## PF3D7_1455200.1, Methyltransferase, putative, Plasmodium falciparum

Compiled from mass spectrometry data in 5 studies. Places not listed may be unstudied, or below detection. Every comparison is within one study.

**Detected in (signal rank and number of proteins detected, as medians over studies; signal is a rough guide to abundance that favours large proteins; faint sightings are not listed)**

* stage V gametocytes; rank 600 of 2300 (1 study)
* cultured cells; rank 1300 of 3800 (2 studies, 920 to 1700)
* gametocytes; rank 1700 of 3300 (2 studies, 950 to 2400)
* asexual blood stage (Plasmodium falciparum with Homo sapiens); rank 2500 of 5900 (1 study)

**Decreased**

* DPL deletion vs wild type, day 9, in Plasmodium falciparum IGP2 gametocytes in cultured human red blood cells: 1.5-fold (n=4)
* DPL deletion vs wild type, day 12, in Plasmodium falciparum IGP2 gametocytes in cultured human red blood cells: 1.8-fold (n=4)